**Histone H1.0 (H1-0) in Homo sapiens (entries 1 to 245 of 1226)**

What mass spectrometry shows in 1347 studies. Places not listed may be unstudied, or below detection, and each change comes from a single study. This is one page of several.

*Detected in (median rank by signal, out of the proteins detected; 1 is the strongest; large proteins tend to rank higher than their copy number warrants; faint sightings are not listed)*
skin tumor — #10 of 3500 (2 studies, 5 to 15)
articular chondrocytes — #25 of 7200 (1 study)
iPSC-derived dopaminergic neurons — #33 of 8800 (1 study)
lung airway cells — #17 of 1500 (1 study)
olfactory mucosa — #32 of 3300 (1 study)
pheochromocytoma cells — #34 of 3600 (1 study)
neurons — #45 of 5800 (1 study)
olfactory bulb — #40 of 3300 (1 study)
NBL-S cells — #45 of 3900 (1 study)
Merkel cell carcinoma xenograft tumor (Homo sapiens with Mus musculus) — #80 of 11000 (1 study)
vertebra bone marrow — #63 of 5400 (1 study)
telencephalic organoids — #68 of 5900 (1 study)
skull bone marrow — #60 of 4300 (1 study)
prostate cancer organoids — #78 of 7100 (1 study)
mammary xenograft tumor (Homo sapiens with Mus musculus) — #91 of 8100 (1 study)
pelvis bone marrow — #75 of 5500 (1 study)
ovary — #66 of 3600 (2 studies, 28 to 100)
metastatic pancreatic ductal adenocarcinoma tumor — #93 of 7000 (1 study)
MAST109 cells — #110 of 8700 (1 study)
C3A cells — #69 of 3400 (1 study)
double-positive cells — #99 of 5800 (1 study)
kidney organoids — #82 of 3800 (2 studies, 18 to 150)
LS174T cells — #110 of 6000 (1 study)
lateral ganglionic eminence — #39 of 770 (1 study)
KCNR cells — #130 of 8700 (1 study)
vertebra — #120 of 5700 (1 study)
intestinal organoid monolayers (Homo sapiens with microbial community) — #120 of 6300 (1 study)
thyroid gland — #100 of 4000 (3 studies, 68 to 1100)
choroid plexus organoids — #130 of 6300 (1 study)
liver metastasis — #140 of 7000 (1 study)
pancreatic islets — #110 of 4700 (3 studies, 82 to 340)
pelvis — #140 of 5400 (1 study)
143B cells — #130 of 4500 (1 study)
exocrine pancreas — #150 of 5800 (2 studies, 89 to 210)
CD34+ hematopoietic stem/progenitor cells — #170 of 7000 (1 study)
striatum — #58 of 840 (1 study)
intermediate monocytes — #130 of 4100 (1 study)
melanoma tumor — #110 of 2700 (1 study)
LGG275 astrocytoma cells — #160 of 5300 (1 study)
3D bone model — #120 of 3300 (1 study)
epidermis — #100 of 2200 (2 studies)
medial ganglionic eminence — #62 of 760 (1 study)
nasal epithelium ALI culture (Homo sapiens with Severe acute respiratory syndrome coronavirus 2) — #150 of 4300 (1 study)
prostate — #92 of 1600 (4 studies, 47 to 620)
LS180 cells — #240 of 11000 (1 study)
medulloblastoma tumor — #220 of 8300 (1 study)
exocrine pancreas parenchyma — #120 of 2500 (1 study)
jejunal enterocytes — #190 of 6200 (1 study)
dorsal subventricular zone — #69 of 770 (1 study)
nasal epithelium ALI culture — #160 of 4300 (1 study)
peripheral nerve — #53 of 450 (1 study)
patient-derived glioblastoma cells — #160 of 4100 (1 study)
mobilized peripheral blood CD34+ cells — #230 of 8300 (1 study)
melanoma — #200 of 6100 (2 studies, 83 to 320)
ascending colon — #130 of 2300 (1 study)
skull — #170 of 4200 (2 studies, 100 to 240)
iPSC-derived cardioids — #180 of 4600 (1 study)
placental villi — #160 of 3200 (1 study)
COR-L24 cells — #260 of 8500 (1 study)
iPSC-derived cardiac cells — #240 of 6800 (1 study)
Mast97 cells — #270 of 8700 (1 study)
vestibular schwannoma — #67 of 530 (1 study)
adipose tissue mast cells — #160 of 3000 (1 study)
brainstem — #180 of 4000 (1 study)
VCaP cells — #230 of 6300 (2 studies, 51 to 420)
cardiac microtissue — #170 of 3300 (1 study)
lung alveoli — #120 of 1700 (1 study)
terminal ileum — #120 of 1500 (1 study)
epidermal keratinocytes — #170 of 3400 (2 studies, 48 to 300)
pancreas — #180 of 3600 (6 studies, 31 to 330)
MD55A3 cells — #270 of 7700 (1 study)
pancreatic stroma — #140 of 2000 (1 study)
placental villi (Homo sapiens with Zika virus) — #180 of 3200 (1 study)
VL-17A cells — #250 of 6100 (1 study)
thrombus — #160 of 2300 (1 study)
colon — #160 of 2500 (10 studies, middle half 120 to 330)
cerebellar white matter — #99 of 890 (1 study)
duodenum — #120 of 1300 (2 studies, 89 to 160)
mature scar — #130 of 1400 (1 study)
ovarian tumor — #290 of 7300 (3 studies, 120 to 320)
pancreatic tumor — #300 of 7600 (3 studies, 190 to 990)
spleen — #200 of 3200 (1 study)
proximal colon — #140 of 1600 (1 study)
neural progenitor cells — #300 of 7300 (3 studies, 90 to 740)
lymph node — #160 of 2000 (1 study)
stem cell-derived islets — #240 of 4700 (1 study)
451Lu cells — #220 of 4000 (1 study)
neutrophils — #200 of 3100 (4 studies, 51 to 660)
oral squamous cell carcinoma tissue — #150 of 1700 (1 study)
distal colon — #140 of 1600 (1 study)
PNT1A cells — #270 of 5300 (1 study)
HepAD38 cells — #250 of 4400 (1 study)
middle temporal gyrus — #210 of 3200 (1 study)
cerebellar cortex — #100 of 790 (1 study)
colon submucosa/wall — #200 of 3000 (1 study)
pancreatic ductal adenocarcinoma cells — #140 of 1400 (1 study)
blood neutrophils — #220 of 3500 (10 studies, middle half 130 to 480)
colorectal adenoma — #270 of 5200 (2 studies, 130 to 420)
MDA-MB-435 cells — #170 of 2000 (1 study)
lung — #210 of 3100 (9 studies, middle half 100 to 290)
bile duct — #200 of 2800 (2 studies, 63 to 340)
D283 Med cells — #380 of 9600 (1 study)
TT cells — #360 of 8100 (1 study)
gastric tumor stroma — #160 of 1500 (1 study)
SK-HEP-1 cells — #240 of 3600 (1 study)
Purkinje cells — #230 of 3400 (1 study)
cortical plate — #200 of 2600 (1 study)
gastric cancer cell lines — #350 of 7500 (1 study)
sensorimotor cortex — #230 of 3200 (1 study)
LPS141 cells — #330 of 6600 (1 study)
tumor — #320 of 6200 (1 study)
trigeminal ganglion — #200 of 2300 (1 study)
skin organoid epidermis — #350 of 7100 (1 study)
teratoma — #240 of 3400 (1 study)
craniopharyngioma — #250 of 3600 (1 study)
colon goblet cells — #350 of 6800 (1 study)
SK-N-BE(2) cells — #350 of 6600 (2 studies, 140 to 560)
high-grade glioma — #260 of 3500 (2 studies, 210 to 300)
ERα-CALUX cells — #300 of 4700 (1 study)
dermal interstitial fluid — #160 of 1300 (1 study)
synovial membrane — #370 of 7000 (1 study)
thyroid — #190 of 1900 (3 studies, 130 to 220)
lung tumor — #310 of 5100 (4 studies, 150 to 870)
skeletal muscle interstitial fluid — #87 of 380 (1 study)
jaw bone — #61 of 190 (1 study)
meninges — #240 of 2800 (2 studies, 100 to 380)
ovarian carcinoma — #300 of 4400 (1 study)
glomeruli — #160 of 1200 (4 studies, 97 to 440)
SK-MEL-147 cells — #410 of 8000 (1 study)
cerebellum — #280 of 3700 (5 studies, 11 to 730)
thoracic aorta — #380 of 6800 (1 study)
interventricular septum — #350 of 5400 (1 study)
transplanted colon organoids — #320 of 4700 (1 study)
differentiated SH-SY5Y cells — #170 of 1300 (1 study)
subplate — #140 of 830 (1 study)
SCC-25 cells — #280 of 3300 (1 study)
adrenal gland — #390 of 6300 (3 studies, 200 to 400)
NCI-H23 cells — #370 of 5400 (2 studies, 250 to 480)
pancreatic neuroendocrine neoplasm — #420 of 7000 (1 study)
breast — #240 of 2300 (6 studies, 54 to 570)
DAOY cells — #420 of 7000 (1 study)
iPSC-derived midbrain progenitor cells — #410 of 6700 (1 study)
microglia — #430 of 7200 (1 study)
breast lobules — #150 of 900 (1 study)
oral squamous cell carcinoma — #340 of 4600 (1 study)
anterior lens capsule — #380 of 5500 (1 study)
alveolar type 2 epithelial cells — #260 of 2600 (1 study)
air-liquid interface bronchial epithelial cultures (Homo sapiens with Rhinovirus C) — #220 of 1900 (1 study)
HepG2 cells — #400 of 6000 (20 studies, middle half 200 to 1000)
stratum corneum — #310 of 3500 (1 study)
colon organoids — #450 of 7500 (1 study)
cerebral cortex — #360 of 4600 (6 studies, 39 to 1300)
left atrium — #390 of 5300 (1 study)
amnion — #250 of 2100 (1 study)
gastric tumor tissue immune cells — #220 of 1600 (1 study)
hippocampal graft (Homo sapiens with Mus musculus) — #470 of 7600 (1 study)
rectal cancer — #340 of 4000 (1 study)
breast tumor — #310 of 3200 (9 studies, middle half 89 to 530)
iPSC-derived endothelial cells — #450 of 6700 (1 study)
medulla-derived Silk-Ovarioids — #130 of 580 (1 study)
peripheral blood AML blasts — #410 of 5500 (1 study)
cortical organoids — #380 of 4800 (5 studies, 340 to 640)
kidney endothelial cells — #510 of 8500 (1 study)
head and neck squamous cell carcinoma tumor — #530 of 9200 (1 study)
HSC-6 cells — #320 of 3200 (1 study)
RD cells — #500 of 7700 (2 studies, 440 to 560)
outer annulus fibrosus — #220 of 1500 (1 study)
trophectoderm-like cells — #530 of 8600 (1 study)
sural nerve — #170 of 920 (1 study)
brain organoids (Homo sapiens with Oropouche virus) — #420 of 5200 (1 study)
stem cell-derived cardiomyocyte aggregates — #370 of 4000 (1 study)
saliva (microbial community with Homo sapiens) — #220 of 1400 (1 study)
MCF7-TR cells — #210 of 1300 (1 study)
intracranial artery — #120 of 420 (1 study)
hair shaft — #120 of 440 (1 study)
KM12 cells — #450 of 5500 (2 studies, 240 to 650)
KYSE-270 cells — #550 of 8300 (1 study)
right atrium — #440 of 5200 (2 studies, 400 to 480)
hepatocytes — #360 of 3500 (7 studies, 300 to 560)
SH-SY5Y cells — #520 of 7300 (14 studies, middle half 250 to 790)
cardiac organoids — #440 of 5200 (2 studies, 210 to 660)
lung adenocarcinoma cells — #460 of 5600 (3 studies, 150 to 2800)
small airway — #320 of 2600 (1 study)
embryonic stem cells — #530 of 7200 (5 studies, 280 to 3400)
valve interstitial cells — #540 of 7600 (1 study)
breast cell lines — #300 of 2300 (1 study)
brain — #420 of 4500 (4 studies, 170 to 930)
KM12C cells — #520 of 6800 (1 study)
HT-29 cells — #550 of 7500 (5 studies, 140 to 1300)
outer foreskin — #160 of 600 (1 study)
SW480 cells — #510 of 6500 (9 studies, middle half 330 to 890)
peritoneum — #120 of 320 (1 study)
paraganglioma — #380 of 3500 (1 study)
cartilage chondrocytes — #360 of 3100 (1 study)
endometrial organoids — #210 of 1100 (1 study)
prostate cancer cells — #440 of 4500 (4 studies, 330 to 800)
jejunal mucosa — #530 of 6400 (1 study)
conventional CD4+ T cells — #360 of 3000 (1 study)
glioblastoma — #300 of 2000 (4 studies, 140 to 3900)
LS1034 cells — #590 of 7900 (1 study)
ventricular zone — #340 of 2600 (1 study)
induced hepatocytes — #510 of 5900 (1 study)
22Rv1 cells — #470 of 5000 (8 studies, middle half 320 to 700)
SK-N-BE(2)-C cells — #460 of 4700 (1 study)
OCI cells — #360 of 2900 (1 study)
testis — #420 of 3900 (2 studies, 310 to 520)
pluripotent stem cell-derived neurons — #430 of 4100 (1 study)
metastatic tumor — #310 of 2100 (1 study)
articular cartilage — #170 of 630 (3 studies, 170 to 230)
skin mast cells — #370 of 2900 (1 study)
low-grade serous ovarian carcinoma cell lines — #520 of 5500 (1 study)
Caco-2 cells — #490 of 4900 (6 studies, 260 to 1100)
honeycomb cyst airway — #420 of 3500 (1 study)
NB1 cells — #640 of 8300 (2 studies, 340 to 940)
urinary bladder — #390 of 3100 (2 studies, 330 to 450)
enteroids — #560 of 6300 (1 study)
gastric tumor tissue — #270 of 1500 (1 study)
limbal epithelial stem cells — #460 of 4100 (1 study)
pluripotent stem cells — #540 of 5600 (1 study)
skin — #390 of 2900 (13 studies, middle half 140 to 890)
white matter — #370 of 2600 (5 studies, 140 to 720)
colon cancer cells — #570 of 6100 (1 study)
naive T cells — #540 of 5400 (1 study)
U2OS cells — #510 of 4800 (20 studies, middle half 280 to 920)
LNCaP AI cells — #610 of 6700 (1 study)
HMC3 cells — #670 of 8100 (2 studies, 500 to 840)
cortex-derived Silk-Ovarioids — #180 of 580 (1 study)
retina — #490 of 4100 (2 studies, 180 to 800)
BEAS-2B cells — #550 of 5100 (2 studies, 46 to 1000)
PC-3 cells — #620 of 6600 (8 studies, middle half 300 to 1100)
esophagus — #450 of 3400 (5 studies, 210 to 1300)
SK-BR-3 cells — #580 of 5600 (3 studies, 340 to 640)
soleus muscle — #530 of 4700 (2 studies, 250 to 810)
leukemic stem/progenitor cells — #680 of 7800 (1 study)
palmar fascia — #98 of 160 (1 study)
myocardium — #410 of 2800 (1 study)
lung endothelial cells — #720 of 8500 (1 study)
kidney tubulointerstitium — #650 of 6800 (1 study)
BT-474 cells — #610 of 6100 (3 studies, 540 to 2000)
jejunal enteroids — #640 of 6700 (1 study)
HFFF-TERT fibroblasts (Homo sapiens with human cytomegalovirus) — #600 of 5800 (1 study)
CD34+ bone marrow cells — #510 of 4100 (1 study)
HEL92.1.7 cells — #610 of 5800 (1 study)
BT-549 cells — #670 of 7000 (3 studies, 420 to 2000)
NCI-H1975 cells — #590 of 5500 (2 studies, 420 to 770)